## NEDD8-activating enzyme E1 catalytic subunit (uba3), Danio rerio

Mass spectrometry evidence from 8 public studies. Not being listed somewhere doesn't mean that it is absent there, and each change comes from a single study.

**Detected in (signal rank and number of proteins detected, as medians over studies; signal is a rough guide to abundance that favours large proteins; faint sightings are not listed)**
* ventricle	no. 1900 of 5000 (1 study)
* atrium	no. 2000 of 5300 (1 study)
* PAC2 cells	no. 2400 of 6400 (1 study)
* larva	no. 2500 of 6000 (1 study)
* larval trunk	no. 2800 of 6800 (1 study)
* eye	no. 1900 of 2700 (1 study)
* sperm	no. 2700 of 4700 (1 study)
* embryo	no. 3000 of 5700 (2 studies, 2600 to 3400)